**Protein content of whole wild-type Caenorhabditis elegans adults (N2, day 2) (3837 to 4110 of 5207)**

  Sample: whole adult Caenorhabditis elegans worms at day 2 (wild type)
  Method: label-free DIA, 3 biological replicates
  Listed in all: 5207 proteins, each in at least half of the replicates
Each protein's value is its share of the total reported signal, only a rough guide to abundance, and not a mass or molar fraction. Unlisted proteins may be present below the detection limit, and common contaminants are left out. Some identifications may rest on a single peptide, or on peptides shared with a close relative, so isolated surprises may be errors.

mdf-2 (Mitotic spindle assembly checkpoint protein MAD2A) [Q9NGT3]: 9.7 ppm; ver-3 (Tyrosine-protein kinase receptor ver-3) [Q21038]: 9.7 ppm; mtm-3 (Phosphatidylinositol-3,5-bisphosphate 3-phosphatase MTMR3) [Q22712]: 9.7 ppm; CELE_Y105E8A.1 (Glutaredoxin domain-containing protein) [K8ES47]: 9.7 ppm; F44E2.9 (Uncharacterized protein F44E2.9) [Q9GQ63]: 9.7 ppm; golg-2 (Golgin subfamily A conserved domain-containing protein) [Q19989]: 9.6 ppm; mtx-1 (Metaxin-1 homolog) [O45503]: 9.6 ppm; thoc-3 (WD_REPEATS_REGION domain-containing protein) [P91867]: 9.6 ppm; CELE_ZK287.7 (RNA_ligase domain-containing protein) [Q23459]: 9.6 ppm; tbc-3 (Rab-GAP TBC domain-containing protein) [O45434]: 9.6 ppm; CELE_Y75B8A.24 (1-phosphatidylinositol 4-kinase) [Q9XW63]: 9.6 ppm; afmd-2 (Alpha/beta hydrolase fold-3 domain-containing protein) [O62460]: 9.6 ppm; btbd-10 (BTB domain-containing protein) [Q21747]: 9.6 ppm; lin-28 (Protein lin-28) [P92186]: 9.6 ppm; C06H5.6 (Major facilitator superfamily (MFS) profile domain-containing protein) [G5EDA7]: 9.6 ppm; cacn-1 (Splicing factor Cactin) [G5EG14]: 9.6 ppm; ced-2 (Cell death abnormality protein 2) [Q9NHC3]: 9.6 ppm; tut-2 (Cytoplasmic tRNA 2-thiolation protein 2) [Q19906]: 9.6 ppm; CELE_T24A6.20 (YitH/HolE acetyltransferase (GNAT) domain-containing protein) [Q965J1]: 9.5 ppm; CELE_Y97E10AR.6 (BSD domain-containing protein) [Q965R9]: 9.5 ppm; dars-2 (Aminoacyl-transfer RNA synthetases class-II family profile domain-containing protein) [P90831]: 9.5 ppm.
gba-1 (Putative glucosylceramidase 1) [O16580]: 9.5 ppm; pde-12 (Endonuclease/exonuclease/phosphatase domain-containing protein) [O18005]: 9.5 ppm; CELE_F42A10.7 (MD-2-related lipid-recognition domain-containing protein) [Q20312]: 9.5 ppm; bra-2 (MYND-type domain-containing protein) [O01918]: 9.5 ppm; C18C4.7 (Golgin-84) [A0A2C9C3A0]: 9.4 ppm; CELE_H04M03.3 (DeHydrogenases, Short chain) [Q9TYR0]: 9.4 ppm; dpy-4 (Nematode cuticle collagen N-terminal domain-containing protein) [O62432]: 9.4 ppm; CELE_Y57G7A.1 (Secreted protein) [O76628]: 9.4 ppm; prmt-6 (Methyltransferase domain-containing protein) [O61833]: 9.4 ppm; CELE_F53C11.4 (SH2 domain-containing protein) [E5QCH3]: 9.4 ppm; crn-5 (Exosome complex component RRP46 homolog) [G5EG59]: 9.4 ppm; cku-70 (Ku domain-containing protein) [Q9U2D2]: 9.4 ppm; rga-8 (Rho-GAP domain-containing protein) [A0A2K5AU23]: 9.4 ppm; ify-1 (Securin-like protein) [Q18235]: 9.4 ppm; tli-1 (CUE domain-containing protein) [Q93565]: 9.4 ppm; dcr-1 (Endoribonuclease dcr-1) [P34529]: 9.4 ppm; rba-1 (Probable histone-binding protein rba-1) [P90917]: 9.4 ppm; pho-11/pho-10 (Putative acid phosphatase 11) [Q09451]: 9.4 ppm; sqv-5 (Chondroitin sulfate synthase sqv-5) [Q7Z1Z1]: 9.3 ppm; CELE_T05C3.6 (PLD phosphodiesterase domain-containing protein) [H2KZ05]: 9.3 ppm; CELE_F13H10.8 (Small subunit of serine palmitoyltransferase) [Q1ZXU7]: 9.3 ppm.
CELE_Y45F3A.9 (rRNA methyltransferase 1, mitochondrial) [Q9XWY8]: 9.3 ppm; lec-11 (Galectin) [Q94215]: 9.3 ppm; CELE_F54E12.2 (Transcription termination factor 2) [G5EEW5]: 9.3 ppm; W09C3.4 (Probable DNA-directed RNA polymerase III subunit RPC6) [P91529]: 9.3 ppm; ttr-31 (Transthyretin-like family protein) [Q93805]: 9.3 ppm; atg-3 (Ubiquitin-like-conjugating enzyme ATG3) [Q9N369]: 9.3 ppm; argk-1 (arginine kinase) [O45518]: 9.3 ppm; cest-35.1 (Carboxylic ester hydrolase) [O16497]: 9.3 ppm; cyb-1 (G2/mitotic-specific cyclin-B1) [Q10653]: 9.3 ppm; acp-5 (ACid Phosphatase family) [Q19390]: 9.2 ppm; mdt-19 (Mediator of RNA polymerase II transcription subunit 19) [Q9N4F2]: 9.2 ppm; ulp-1 (Sentrin-specific protease) [Q09353]: 9.2 ppm; hrg-11.4 (VWFA domain-containing protein) [A0A1X7RBP4]: 9.2 ppm; PRL-1 [G5EG43]: 9.2 ppm; znfx-1 (NFX1-type zinc finger-containing protein 1 homolog) [E9P860]: 9.2 ppm; CELE_T23B3.1 (Movement protein) [P91492]: 9.2 ppm; uncp-18 (Syntaxin-binding protein 1) [O44412]: 9.2 ppm; rfc-1 (Replication factor C subunit 1) [Q18841]: 9.1 ppm; plpp-1.1 (Phosphatidic acid phosphatase type 2/haloperoxidase domain-containing protein) [H2KZD1]: 9.1 ppm; tdrd-3 (Survival of motor neuron-related-splicing factor 30) [Q965Q9]: 9.1 ppm; pgap-1 (GPI inositol-deacylase) [Q22561]: 9.1 ppm.
mvb-12 (Multivesicular body subunit 12A) [Q17687]: 9.1 ppm; fmo-1 (Flavin-containing monooxygenase) [G5EDP6]: 9.1 ppm; gcc-2 (GRIP and coiled-coil domain-containing protein 2) [P34562]: 9.1 ppm; dph-6 (Diphthine--ammonia ligase) [Q966L4]: 9.1 ppm; rskn-1 (Putative ribosomal protein S6 kinase alpha-1) [Q21734]: 9.1 ppm; apl-1 (Amyloid-beta-like protein) [Q10651]: 9 ppm; CELE_Y49E10.18 (Fungal lipase-type domain-containing protein) [Q9XTU3]: 9 ppm; bcs-1 (Mitochondrial chaperone BCS1) [Q20755]: 9 ppm; toc-1 (Similar to Transporter Of divalent Cations) [Q45EL5]: 9 ppm; ekl-4 (DNA methyltransferase 1-associated protein 1) [A8XQE0]: 9 ppm; tasp-1 (TASPase homolog) [G5EF83]: 9 ppm; CELE_F54D8.6 (C2H2-type domain-containing protein) [Q8MQ25]: 9 ppm; C23G10.7 (Probable tRNA (uracil-O(2)-)-methyltransferase) [Q45EK7]: 9 ppm; clec-10 (C-type LECtin) [O16660]: 9 ppm; CELE_F22B8.7 (MOSC domain-containing protein) [O45394]: 9 ppm; CELE_Y43F8A.2 (Lipoprotein) [Q9U2G6]: 9 ppm; pssy-1 (Phosphatidylserine synthase) [Q09643]: 9 ppm, found in 2 of 3; CELE_ZC204.12 (MATH domain-containing protein) [P91544]: 8.9 ppm; C49A9.6 (MATH (Meprin-associated Traf homology) domain containing) [O44150]: 8.9 ppm; CELE_K11D12.7 (BPTI/Kunitz inhibitor domain-containing protein) [O44622]: 8.9 ppm; tbc-9 (Rab-GAP TBC domain-containing protein) [G5EBE2]: 8.9 ppm.
aph-2 (Nicastrin) [Q23316]: 8.9 ppm; lmtr-5 (Late endosomal/lysosomal adaptor and MAPK and MTOR activator 5) [O17268]: 8.9 ppm; ptr-24 (SSD domain-containing protein) [B6VQ56]: 8.9 ppm; CELE_H35B03.1 (START domain-containing protein) [Q9TYZ4]: 8.9 ppm; CELE_D2030.7 (C2H2-type domain-containing protein) [P90792]: 8.9 ppm; fmo-4 (Flavin-containing monooxygenase) [G5EDG8]: 8.9 ppm; pugs-8 (Cystatin domain-containing protein) [O18156]: 8.9 ppm; C14B1.2 (Conserved plasma membrane protein) [Q17961]: 8.9 ppm; CELE_F48A11.4 (F-box associated domain-containing protein) [O17369]: 8.9 ppm; C27H6.9 (Mitochondrial genome maintenance exonuclease 1) [A9QY30]: 8.9 ppm; cec-4 (Chromo domain-containing protein cec-4) [Q19972]: 8.8 ppm; CELE_F08B6.1 (BPH_3 domain-containing protein) [Q9TYS7]: 8.8 ppm; emc-3 (ER membrane protein complex subunit 3) [Q9U1X6]: 8.8 ppm; C04H5.7 (Toxin) [A5Z2V2]: 8.8 ppm; pmp-3 (ATP-binding cassette sub-family D member 4) [F5GUC6]: 8.8 ppm; tap-1 (TGF-beta-activated kinase 1 and MAP3K7-binding protein 1) [G5EEM6]: 8.8 ppm; CELE_Y73B6BL.27 (CS domain-containing protein) [Q9GUE9]: 8.8 ppm; clec-265 (C-type lectin domain-containing protein) [Q21471]: 8.8 ppm; aagr-1 (P-type domain-containing protein) [Q19004]: 8.8 ppm; CELE_Y49A3A.3 (tRNA:m(4)X modification enzyme TRM13) [Q9XW93]: 8.8 ppm; gst-6 (Probable glutathione S-transferase 6) [P91252]: 8.8 ppm.
CELE_F45E12.5 (60S ribosomal protein L23) [H2KZ52]: 8.8 ppm; CELE_F27C1.2 (Copper transport protein) [Q6BEW1]: 8.8 ppm; pmp-4 (ABC transporter domain-containing protein) [O45730]: 8.8 ppm; C45G9.12 (Uncharacterized protein C45G9.12) [Q09283]: 8.7 ppm; swsn-7 (SWI/SNF chromatin remodeling complex subunit swsn-7) [Q09441]: 8.7 ppm; popl-4 (Ribonuclease P protein subunit p29) [Q9XVT1]: 8.7 ppm; ubc-15 (Ubiquitin-conjugating enzyme E2 J2) [A0A1T5HUK0]: 8.7 ppm; rmd-6 (Regulator of microtubule dynamics protein 1) [Q966G0]: 8.7 ppm; C08F8.2 (ATP-dependent RNA helicase SUV3 homolog, mitochondrial) [Q17828]: 8.7 ppm; lin-66 (GATA-type domain-containing protein) [O62020]: 8.7 ppm; CELE_E02H4.6 (non-specific serine/threonine protein kinase) [G5EFL7]: 8.7 ppm, found in 2 of 3; mbk-1 (Dual specificity tyrosine-phosphorylation-regulated kinase mbk-1) [Q8WQL7]: 8.7 ppm; mrt-1 (5' exonuclease Apollo) [Q8T3E0]: 8.7 ppm; gld-3 (Defective in germ line development protein 3) [Q95ZK7]: 8.7 ppm; hyl-2 (Ceramide synthase hyl-2) [Q7Z139]: 8.7 ppm; CELE_F17C11.4 (OB domain-containing protein) [N1NVB6]: 8.7 ppm; CELE_D1086.12 (DUF19 domain-containing protein) [Q5FC37]: 8.7 ppm; rars-2 (Probable arginine--tRNA ligase, mitochondrial) [Q18316]: 8.7 ppm; mlt-7 (Peroxidase mlt-7) [Q23490]: 8.7 ppm; nars-2 (Aminoacyl-transfer RNA synthetases class-II family profile domain-containing protein) [Q95PZ8]: 8.7 ppm; thoc-7 (THO complex subunit 7 homolog) [Q9U3S3]: 8.7 ppm.
C38H2.2 (Glycoprotein-N-acetylgalactosamine 3-beta-galactosyltransferase 1) [Q18515]: 8.7 ppm; CELE_T20G5.9 (Partner of Y14 and mago) [Q22615]: 8.7 ppm; dph-1 (2-(3-amino-3-carboxypropyl)histidine synthase subunit 1) [P49958]: 8.7 ppm; pelo-1 (Protein pelota homolog) [P50444]: 8.7 ppm; CELE_Y69E1A.5 (Phosphatidylethanolamine-binding protein) [Q9XW37]: 8.7 ppm; frl-1 (GBD/FH3 domain-containing protein) [A0A7R9SVK3]: 8.7 ppm; abt-4 (ABC transporter domain-containing protein) [Q9TXV8]: 8.7 ppm; daf-36 (Cholesterol 7-desaturase) [Q17938]: 8.7 ppm; dcaf-1 (DDB1- and CUL4-associated factor homolog 1) [Q21106]: 8.6 ppm; cogc-8 (Conserved oligomeric Golgi complex subunit 8) [O44502]: 8.6 ppm; dnc-6 (Dynactin subunit 6) [Q9N3F1]: 8.6 ppm; lin-38 (C2H2-type domain-containing protein) [O45950]: 8.6 ppm; tads-1 (Replication termination factor 2) [O02209]: 8.6 ppm; R04B3.2 (Putative N(4)-(beta-N-acetylglucosaminyl)-L-asparaginase) [Q21697]: 8.6 ppm; CELE_D2005.7 (NAM-associated domain-containing protein) [B3WFW4]: 8.6 ppm; flor-1 (Protein kinase domain-containing protein) [O18008]: 8.6 ppm; CELE_F36A2.9 (Lipase_GDSL domain-containing protein) [Q8I4J6]: 8.6 ppm; max-2 (Serine/threonine-protein kinase max-2) [G5EGQ3]: 8.6 ppm; ugt-60 (Putative UDP-glucuronosyltransferase ugt-60) [P34317]: 8.6 ppm; C18B12.4 (RING-type domain-containing protein) [Q9XX98]: 8.6 ppm; parp-1 (Poly [ADP-ribose] polymerase 1) [Q9N4H4]: 8.5 ppm.
gldi-9 (Actin interacting protein 3-like C-terminal domain-containing protein) [H2L0S5]: 8.5 ppm; CELE_F55D12.2 (CRAL-TRIO domain-containing protein) [Q20833]: 8.5 ppm; let-355 (RNA helicase) [O01598]: 8.5 ppm; dip-2 (DMAP1-binding domain-containing protein) [A0A061AD00]: 8.5 ppm; CELE_Y47H9C.8 (NACHT_N domain-containing protein) [Q9U2B1]: 8.5 ppm; CELE_Y12A6A.1 (TPM domain-containing protein) [Q9XXJ4]: 8.5 ppm; scc-2 (Nipped-B-like protein scc-2) [Q95XZ5]: 8.5 ppm; zen-4 (Kinesin-like protein) [Q8MQ03]: 8.5 ppm; CELE_F35E12.10 (CUB-like domain-containing protein) [O02362]: 8.4 ppm; mlt-8 (Uncharacterized protein) [O02106]: 8.4 ppm; nmad-1 (DNA N6-methyl adenine demethylase) [Q8MNT9]: 8.4 ppm; vsra-1 (Piwi domain-containing protein) [Q9XVF1]: 8.4 ppm; CELE_K06A5.2 (DUF389 domain membrane protein) [O44551]: 8.4 ppm; slc-9b.1 (Cation/H+ exchanger transmembrane domain-containing protein) [Q20273]: 8.4 ppm, found in 2 of 3; lin-61 (Protein lin-61) [B2D6M2]: 8.4 ppm; R151.8A (R151.8A protein) [G5EG26]: 8.4 ppm; F33D4.4 (Putative sphingolipid delta(4)-desaturase) [O44186]: 8.4 ppm; trpp-4 (Trafficking protein particle complex subunit) [Q20100]: 8.4 ppm; B0035.13 (Fungal lipase-type domain-containing protein) [Q17437]: 8.4 ppm; lact-1 (Beta-lactamase-related domain-containing protein) [Q20489]: 8.3 ppm; gstk-2 (Glutathione s-transferase kappa 2) [Q18973]: 8.3 ppm.
CELE_F53C11.5 (Zf-C3H1 domain-containing protein) [Q93763]: 8.3 ppm; ndc-80 (Kinetochore protein ndc-80) [Q17635]: 8.3 ppm; CELE_ZK524.4 (SNF-related serine/threonine-protein kinase) [G5EFV2]: 8.3 ppm; CELE_F23F1.4 (DUF7753 domain-containing protein) [O17065]: 8.3 ppm; xnd-1 (X chromosome NonDisjunction factor) [O45134]: 8.3 ppm; dnj-17 (DnaJ homolog subfamily C member 21) [O62360]: 8.3 ppm; CELE_Y52B11A.10 (MI domain-containing protein) [Q9U255]: 8.3 ppm; sdz-27 (SKN-1 Dependent Zygotic transcript) [Q93932]: 8.3 ppm; simr-1 (Protein simr-1) [O01477]: 8.2 ppm; sir-2.2 (NAD-dependent protein deacylase sir-2.2) [Q20480]: 8.2 ppm; trcs-2 (TRansport of membrane to Cell Surface) [Q22047]: 8.2 ppm; wve-1 (Wiskott-Aldrich syndrome protein family member) [Q9XVK6]: 8.2 ppm; smg-8 (Nonsense-mediated mRNA decay factor SMG8) [O62301]: 8.2 ppm; cyp-33e2 (CYtochrome P450 family) [Q27499]: 8.2 ppm; acs-7 (Acyl-CoA synthetase 7) [Q17577]: 8.2 ppm; Y62E10A.11 (Putative guanine nucleotide exchange factor MSS4 homolog) [Q9U1X4]: 8.2 ppm; trpp-11 (Trafficking protein particle complex subunit 11 domain-containing protein) [A0A131MD37]: 8.2 ppm; CELE_F32D8.4 (PIH1 N-terminal domain-containing protein) [Q19965]: 8.2 ppm; mat-1 (Cell division cycle protein 27 homolog) [Q9N593]: 8.2 ppm; CELE_Y92H12BL.5 (diphosphoinositol-polyphosphate diphosphatase) [Q95XC4]: 8.2 ppm, found in 2 of 3; evl-14 (Cnd1 domain-containing protein) [G5EC05]: 8.2 ppm.
CELE_W05B5.1 (Uncharacterized protein) [F5GUH2]: 8.2 ppm; eas-1 (Probable Golgi transport protein 1) [Q20263]: 8.2 ppm; D2005.3 (Uncharacterized protein D2005.3) [Q93408]: 8.2 ppm; slc-25a46 (Solute carrier family 25 member 46) [Q9U2J0]: 8.1 ppm; acl-9 (Phospholipid/glycerol acyltransferase domain-containing protein) [Q23087]: 8.1 ppm; C18D11.3 (Fcf2 domain-containing protein) [Q9XTZ3]: 8.1 ppm; inx-22 (Innexin) [Q9N3R5]: 8.1 ppm; zmp-3 (Matrix metalloproteinase-C) [G5EBU3]: 8.1 ppm; aqp-11 (Aquaporin) [O46024]: 8.1 ppm, found in 2 of 3; acl-6 (Probable glycerol-3-phosphate acyltransferase, mitochondrial) [Q22949]: 8.1 ppm; lin-13 (Zinc finger protein lin-13) [Q11107]: 8.1 ppm; CELE_Y55F3AM.9 (Ubiquitin carboxyl-terminal hydrolase) [Q9N370]: 8.1 ppm; CELE_Y53H1B.2 (Slit-like 3 protein) [G5EDV7]: 8.1 ppm; CELE_R07E5.7 (Uncharacterized protein) [Q21821]: 8.1 ppm; CELE_T24B8.7 (UBA domain-containing protein) [G5EG81]: 8.1 ppm; CELE_F40F4.7 (N-terminal methionine N(alpha)-acetyltransferase NatE) [Q20220]: 8.1 ppm; cec-10 (Chromo domain-containing protein) [Q9N4L7]: 8.1 ppm; lin-24 (CABIT domain-containing protein) [Q17410]: 8 ppm; dct-11 (DAF-16/FOXO Controlled, germline Tumor affecting) [Q23190]: 8 ppm; CELE_K11D12.11 (BPTI/Kunitz inhibitor domain-containing protein) [Q95X61]: 8 ppm; CELE_R05D11.9 (Sphingomyelin phosphodiesterase 4) [Q95ZR2]: 8 ppm.
CELE_W02D9.2 (Protein YIPF) [C6KRN3]: 8 ppm; C34C12.6 (CRAL-TRIO domain-containing protein C34C12.6) [Q09270]: 8 ppm; acn-1 (Inactive angiotensin-converting enzyme-related protein) [Q18581]: 8 ppm, found in 2 of 3; CELE_Y39A1A.24 (Secreted protein) [Q9XX20]: 8 ppm; ttc-7 (Tetratricopeptide repeat protein 7 N-terminal domain-containing protein) [H2KYB6]: 8 ppm; pgal-1 (Probable peptidyl-alpha-hydroxyglycine alpha-amidating lyase pgal-1) [P91268]: 7.9 ppm; metl-5 (rRNA N(6)-adenosine-methyltransferase metl-5) [Q18511]: 7.9 ppm; CELE_Y34D9A.7 (PSP proline-rich domain-containing protein) [Q9N457]: 7.9 ppm; mfap-1 (Microfibrillar-associated protein 1) [Q93712]: 7.9 ppm; smg-5 (Nonsense-mediated mRNA decay protein) [G5ECF1]: 7.9 ppm; fusm-2 (Mitochondrial elongation factor G2) [Q95Y73]: 7.9 ppm; fzy-1 (WD repeat-containing protein fzy-1) [Q09373]: 7.9 ppm; mboa-2 (O-acyltransferase) [Q9NCE1]: 7.9 ppm, found in 2 of 3; lin-9 (Protein lin-9) [P30630]: 7.9 ppm; CELE_T27E7.1 (Secreted protein) [O45855]: 7.9 ppm; C42C1.8 (MFS domain-containing protein) [A3QMB7]: 7.9 ppm; unc-82 (Protein kinase domain-containing protein) [H2KYA5]: 7.9 ppm; inx-17/inx-8 (Innexin-17) [O61788]: 7.9 ppm; dhs-2 (17-beta-hydroxysteroid dehydrogenase type 6) [O01758]: 7.9 ppm; CELE_E04F6.4 (PLD phosphodiesterase domain-containing protein) [Q19056]: 7.9 ppm; CELE_F43G9.4 (PWWP domain-containing protein) [Q93718]: 7.9 ppm.
pqn-39 (PCI domain-containing protein) [Q20576]: 7.9 ppm; tdc-1 (Tyrosine decarboxylase) [Q95ZS2]: 7.8 ppm; paf-2 (Platelet-activating factor acetylhydrolase homolog 2) [Q22943]: 7.8 ppm; CELE_Y17G9B.5 (Evolutionarily conserved signaling intermediate in Toll pathway, mitochondrial) [Q9N580]: 7.8 ppm; vps-72 (Vacuolar protein sorting-associated protein 72 homolog) [Q93230]: 7.8 ppm; CELE_F33H2.2 (Protein FAM91A1) [O62219]: 7.8 ppm; suco-1 (SUN domain-containing protein) [O61794]: 7.8 ppm; kdin-1 (KAP NTPase domain-containing protein) [A0A061AD72]: 7.8 ppm; phyh-1 (phytanoyl-CoA dioxygenase) [O62514]: 7.8 ppm; C26C6.9 (GOLD domain-containing protein) [Q7YX71]: 7.8 ppm; alkb-8 (Fe2OG dioxygenase domain-containing protein) [Q9U3P9]: 7.7 ppm; slrp-1 (RRM domain-containing protein) [Q18724]: 7.7 ppm; metl-2 (tRNA N(3)-methylcytidine methyltransferase) [Q2MDF2]: 7.7 ppm; fre-1 (NADPH-dependent diflavin oxidoreductase 1) [M1ZMI3]: 7.7 ppm; pos-1 (RNA-binding protein pos-1) [G5EF15]: 7.7 ppm; dnj-27 (DnaJ homolog subfamily C member 10) [Q9XWE1]: 7.7 ppm; lrr-1 (Leucine-Rich Repeat protein) [Q19988]: 7.7 ppm, found in 2 of 3; pqn-51 (Prion-like-(Q/N-rich)-domain-bearing protein) [O44625]: 7.7 ppm, found in 2 of 3; CELE_F56B3.4 (RNA polymerase II-associated protein 1 N-terminal domain-containing protein) [H2L086]: 7.7 ppm; arl-1 (ADP-ribosylation factor-like protein 1) [Q20758]: 7.7 ppm; CELE_F36F2.1 (Actin-binding Rho-activating protein) [O62234]: 7.7 ppm.
mcd-1 (Modifier of cell death) [B7FAS0]: 7.7 ppm; CELE_Y40H7A.10 (Cathepsin L-like proteinase) [Q9XWA4]: 7.6 ppm; spn-4 (PIP-1) [G5EF02]: 7.6 ppm; cdl-1 (Histone RNA hairpin-binding protein) [Q09599]: 7.6 ppm; git-1 (Arf-GAP domain-containing protein) [Q19467]: 7.6 ppm; orc-2 (Origin recognition complex subunit 2) [Q21037]: 7.6 ppm; ttr-5 (Transthyretin-like protein 5) [Q03575]: 7.6 ppm; immp-2 (Mitochondrial inner membrane protease subunit 2) [Q9N371]: 7.6 ppm; erh-2 (Enhancer of rudimentary homolog 2) [Q20057]: 7.6 ppm; CELE_R02C2.7 (DUF4440 domain-containing protein) [Q7KPV8]: 7.6 ppm; obr-1 (Oxysterol-binding protein) [A7DTF2]: 7.6 ppm; exl-1 (Chloride intracellular channel exl-1) [O45405]: 7.6 ppm; cest-13 (Carboxylic ester hydrolase) [Q8MQ23]: 7.6 ppm, found in 2 of 3; C34H4.1 (Amine oxidase) [O45144]: 7.6 ppm; slc-25a18.2 (SLC (SoLute Carrier) homolog) [Q20847]: 7.6 ppm, found in 2 of 3; mdt-20 (Mediator of RNA polymerase II transcription subunit 20) [Q9N5A1]: 7.6 ppm; pkhm-2 (PH domain-containing protein) [A0A8S4QCL7]: 7.6 ppm; rnp-1 (RNA-binding protein rnp-1) [Q10667]: 7.5 ppm; rpb-4 (RNA polymerase Rpb4/RPC9 core domain-containing protein) [O02092]: 7.5 ppm; sec-20 (Sec20 C-terminal domain-containing protein) [C0Z1Y7]: 7.5 ppm; sand-1 (Vacuolar fusion protein MON1 homolog) [Q9BI89]: 7.5 ppm.
pmr-1 (Calcium-transporting ATPase) [G5EDU1]: 7.5 ppm.